# Translation initiation factor rli1 (rli1), Schizosaccharomyces pombe

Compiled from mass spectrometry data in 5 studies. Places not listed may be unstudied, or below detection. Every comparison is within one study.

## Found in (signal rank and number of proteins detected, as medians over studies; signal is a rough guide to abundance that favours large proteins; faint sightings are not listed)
  cultured cells  rank 430 of 2400 (4 studies, 320 to 1200)

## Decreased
  phosphate-free medium for 4 h vs before starvation, in Schizosaccharomyces pombe whole-cell lysates: 1.4-fold
  phosphate-free medium for 8 h vs before starvation, in Schizosaccharomyces pombe whole-cell lysates: 1.7-fold
  phosphate-free medium for 12 h vs before starvation, in Schizosaccharomyces pombe whole-cell lysates: 1.7-fold
  phosphate-free medium for 24 h vs before starvation, in Schizosaccharomyces pombe whole-cell lysates: 1.7-fold